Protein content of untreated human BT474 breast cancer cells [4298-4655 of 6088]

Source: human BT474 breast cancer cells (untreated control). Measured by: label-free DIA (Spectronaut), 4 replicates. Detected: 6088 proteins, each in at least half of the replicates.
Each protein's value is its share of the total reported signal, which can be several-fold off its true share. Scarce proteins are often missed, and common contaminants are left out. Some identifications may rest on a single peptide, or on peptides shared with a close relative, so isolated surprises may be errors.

rank	symbol	amount (ppm)
4298	POLG	13
4299	ARHGEF17	13
4300	LHPP	13
4301	PPP1R3D	13
4302	TRMT11	13
4303	MAF1	13
4304	MCTS2	13
4305	KIF23	13
4306	GEMIN6	13
4307	CTH	13
4308	LRCH4	13
4309	GNL2	13
4310	CEBPZ	13
4311	ALKBH6	13
4312	HAX1	13
4313	KHK	13
4314	TYW5	13
4315	UNC13D	13
4316	PARP9	13
4317	NUDT22	13
4318	SGK3	13
4319	NSRP1	13
4320	KDM5C	13
4321	SBF1	13
4322	PUM2	13
4323	ELP6	13
4324	SPINT2	13
4325	PBX1	13
4326	ORC2	13
4327	RCHY1	13
4328	SLC27A4	13
4329	ICOSLG	13
4330	ERCC1	13
4331	CXXC1	13
4332	TSR1	13
4333	N4BP1	13
4334	ARVCF	13
4335	COL9A2	13
4336	RABAC1	13
4337	MAD2L2	13
4338	PDK1	13
4339	GALNS	13
4340	CAMSAP1	13
4341	MGLL	13
4342	SMYD2	13
4343	ZFAND3	13
4344	TTC4	13
4345	YTHDC2	13
4346	GIPC2	13
4347	PDK2	13
4348	PARP2	13
4349	CBL	13
4350	TMED3	13
4351	AGPS	13
4352	TAF6	13
4353	NUDT12	13
4354	LRRC58	13
4355	KCMF1	13
4356	FAM133B	13
4357	ZC3H13	13
4358	RICTOR	13
4359	SP100	13
4360	USE1	13
4361	IQSEC1	13
4362	SIRT1	13
4363	GGACT	12
4364	PIP5K1C	12
4365	COX11	12
4366	TEX10	12
4367	SHANK1	12
4368	RRP9	12
4369	MBD1	12
4370	FRMD8	12
4371	MINK1	12
4372	TBL3	12
4373	TP53	12
4374	COBL	12
4375	ARHGEF18	12
4376	PAN3	12
4377	IFRD1	12
4378	AP3M2	12
4379	DIP2C	12
4380	UHRF1	12
4381	ZWINT	12
4382	RIOK3	12
4383	NEDD4	12
4384	MRPL57	12
4385	RFK	12
4386	MAP2K6	12
4387	GNG10	12
4388	ARL1	12
4389	CDK19	12
4390	TMX1	12
4391	ALDH3A2	12
4392	POLB	12
4393	PREB	12
4394	LZTFL1	12
4395	GATA3	12
4396	MTMR10	12
4397	MLST8	12
4398	HAUS4	12
4399	IDNK	12
4400	WNK2	12
4401	CDC45	12
4402	PIK3R1	12
4403	RSRC1	12
4404	HDDC3	12
4405	SYTL1	12
4406	PIGU	12
4407	RIPK2	12
4408	HELZ	12
4409	GK2	12
4410	ATG2B	12
4411	TBC1D13	12
4412	CDC26	12
4413	CA2	12
4414	CDAN1	12
4415	VAMP7	12
4416	UBAC1	12
4417	DSN1	12
4418	MCL1	12
4419	EEIG1	12
4420	AFG2A	12
4421	ZCCHC3	12
4422	KIFC1	12
4423	SUGP1	12
4424	POLRMT	12
4425	MPRIP	12
4426	RCC1L	12
4427	YEATS4	12
4428	VPS8	12
4429	SHROOM3	12
4430	GNE	12
4431	PYGO2	12
4432	ETNPPL	12
4433	STOM	12
4434	MRM3	12
4435	ZFAND5	12
4436	ADAP1	12
4437	ACTR6	12
4438	ZNF217	12
4439	RBPJ	12
4440	MED6	12
4441	USP19	12
4442	SYNGR1	12
4443	MLYCD	12
4444	ZBTB7B	12
4445	RET	12
4446	PPHLN1	12
4447	GTPBP10	12
4448	PRKCZ	12
4449	CDIPT	12
4450	ARHGAP8	12
4451	SUPT7L	12
4452	IKZF3	12
4453	XPC	12
4454	HINT3	12
4455	GGA3	12
4456	ERCC3	12
4457	SH3YL1	12
4458	KAT2A	12
4459	DNAJB2	12
4460	ATG4A	12
4461	PIP5K1A	12
4462	FERMT2	12
4463	CLCC1	12
4464	DDR1	11
4465	COIL	11
4466	POLR3D	11
4467	CDC40	11
4468	ZNF687	11
4469	VPS13D	11
4470	ESF1	11
4471	MBOAT7	11
4472	UXT	11
4473	AKT3	11
4474	HUS1	11
4475	ETNK2	11
4476	MAPKAPK3	11
4477	UBE2J2	11
4478	FAM76B	11
4479	ZSCAN18	11
4480	PPP1R21	11
4481	SLC1A4	11
4482	CCDC9	11
4483	UBE2G2	11
4484	WWC1	11
4485	MRM1	11
4486	CBX2	11
4487	SCAI	11
4488	RXRA	11
4489	NTAN1	11
4490	MAZ	11
4491	BOD1L1	11
4492	RTL8C	11
4493	TGOLN2	11
4494	RGL3	11
4495	AFAP1	11
4496	ZNF292	11
4497	GNA11	11
4498	EIF4ENIF1	11
4499	PODXL	11
4500	DMAC2L	11
4501	RCL1	11
4502	ADAT1	11
4503	BOD1	11
4504	NOL11	11
4505	RAB4A	11
4506	PPP1R13B	11
4507	PTPMT1	11
4508	POGZ	11
4509	MRPL10	11
4510	SMG7	11
4511	MKRN2	11
4512	GNAI2	11
4513	KLHDC2	11
4514	KDM1B	11
4515	FXN	11
4516	ZC3H7B	11
4517	CHMP7	11
4518	CCNH	11
4519	GPALPP1	11
4520	POLE2	11
4521	GNAI3	11
4522	C9orf78	11
4523	MTMR6	11
4524	CASTOR1	11
4525	CCNB2	11
4526	TJAP1	11
4527	TBCEL	11
4528	ANKRD13A	11
4529	ZNF346	11
4530	CHD1L	11
4531	SRR	11
4532	FIGNL1	11
4533	UBXN6	11
4534	KDELR1	11
4535	TRIM36	11
4536	ITPKB	11
4537	HSPA4L	11
4538	FBXL8	11
4539	GCFC2	11
4540	TCEAL4	11
4541	MPDU1	11
4542	MACC1	11
4543	QKI	11
4544	HIRA	11
4545	NT5C	11
4546	DDHD1	11
4547	CCND1	11
4548	DENND2D	11
4549	SH3PXD2B	11
4550	ATP5ME	11
4551	CC2D1B	11
4552	RB1CC1	11
4553	ESCO2	11
4554	BCL7A	11
4555	ELOA	11
4556	NECTIN2	11
4557	LDB1	11
4558	NGDN	11
4559	SCFD2	11
4560	SEPTIN3	11
4561	LDLR	11
4562	EIF4EBP2	11
4563	MED8	11
4564	FBXO6	11
4565	DYM	11
4566	PARP14	11
4567	MMP15	11
4568	TOPBP1	11
4569	AP5M1	10
4570	SYK	10
4571	PIK3R2	10
4572	RSBN1	10
4573	AP1S3	10
4574	STAC2	10
4575	MAP3K7	10
4576	FBXO2	10
4577	DDX55	10
4578	AP4B1	10
4579	RP2	10
4580	BORCS5	10
4581	PPIP5K1	10
4582	TMX2	10
4583	NCKIPSD	10
4584	C15orf40	10
4585	CCNB1	10
4586	CCDC134	10
4587	ZBTB10	10
4588	CEP41	10
4589	VHL	10
4590	ILRUN	10
4591	USP12/USP46	10
4592	PACS2	10
4593	URGCP	10
4594	WDR37	10
4595	TYSND1	10
4596	NRF1	10
4597	BLOC1S4	10
4598	LIMD1	10
4599	SLC12A7	10
4600	SPICE1	10
4601	COQ8A	10
4602	MADD	10
4603	PUM3	10
4604	ITPKC	10
4605	GABARAPL2	10
4606	MEN1	10
4607	ULK3	10
4608	TRAPPC10	10
4609	NDUFAF8	10
4610	TAMM41	10
4611	INTS15	10
4612	CEP170B	10
4613	TFCP2	10
4614	USP20	10
4615	MICAL3	10
4616	LYRM4	10
4617	RRAS	10
4618	PDCD2	10
4619	DNAJC17	10
4620	XPO6	10
4621	WASH6P	10
4622	GTF2E2	10
4623	Mgu	10
4624	MRPL33	10
4625	LAGE3	10
4626	PEX14	10
4627	UACA	10
4628	PMS1	10
4629	INPP4A	10
4630	RAB24	10
4631	ADAM10	10
4632	RGS10	10
4633	ALKBH4	10
4634	CNOT11	9.9
4635	CCNY	9.9
4636	ANKRD54	9.9
4637	ETV6	9.9
4638	ZNF768	9.9
4639	RBM19	9.9
4640	GTPBP6	9.9
4641	AGFG2	9.9
4642	RBM12B	9.9
4643	NDUFS8	9.8
4644	NEBL	9.8
4645	PTCD1	9.8
4646	GPATCH8	9.8
4647	GNG12	9.8
4648	FEM1B	9.8
4649	UBE2F	9.8
4650	MYO1E	9.8
4651	FOXK2	9.8
4652	SPAG1	9.8
4653	POLR2J	9.8
4654	OTUD4	9.8
4655	TNIP1	9.7